## NADPH oxidase activator 1 (Noxa1), Mus musculus [Q8CJ00]

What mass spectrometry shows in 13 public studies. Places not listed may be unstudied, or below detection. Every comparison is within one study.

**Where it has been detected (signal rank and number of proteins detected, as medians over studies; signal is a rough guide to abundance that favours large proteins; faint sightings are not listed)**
* colon crypt stem cells  #1100 of 1600 (1 study)
* proximal colon  #2200 of 5900 (1 study)
* colon epithelial cells  #3300 of 7700 (1 study)
* distal colon  #3300 of 6000 (1 study)
* intestinal crypts  #2800 of 4100 (1 study)
* colon  #4800 of 8800 (3 studies, 4700 to 6200)
* ileum  #4200 of 6100 (1 study)
* intestinal epithelial cells  #4700 of 7300 (1 study)

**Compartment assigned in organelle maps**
* plasma membrane  liver

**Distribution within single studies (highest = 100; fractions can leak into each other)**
* fractions of neural stem cells: cytosol 100, whole 73, nucleus 3

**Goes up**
* wild-type C. rodentium-attached cells (6 dpi) vs uninfected — EpCAM+ colonic epithelial cells sorted from distal colon of C57BL/6 mice — 1.5x (n=3)
* CRM12 C. rodentium-attached cells (6 dpi) vs uninfected — EpCAM+ colonic epithelial cells sorted from distal colon of C57BL/6 mice — 1.5x (n=3)
* wild-type Citrobacter rodentium infection vs uninfected — intestinal epithelial cells isolated from the colon of mice — 1.8x (n=2)
* cerulein-induced acute pancreatitis vs sham — pancreas of mice — 2x (n=6)

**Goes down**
* C. rodentium-attached vs non-attached cells, wild-type infection at 6 dpi — EpCAM+ colonic epithelial cells sorted from distal colon of C57BL/6 mice — 2x (n=3)
* C. rodentium-attached vs non-attached cells, CRM12 infection at 6 dpi — EpCAM+ colonic epithelial cells sorted from distal colon of C57BL/6 mice — 1.3x (n=3)

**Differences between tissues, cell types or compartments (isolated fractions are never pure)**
* nucleus vs whole cell input — mouse neural stem cells — 24x lower (n=4)
* nucleus vs cytosol — mouse neural stem cells — 33x lower (n=4)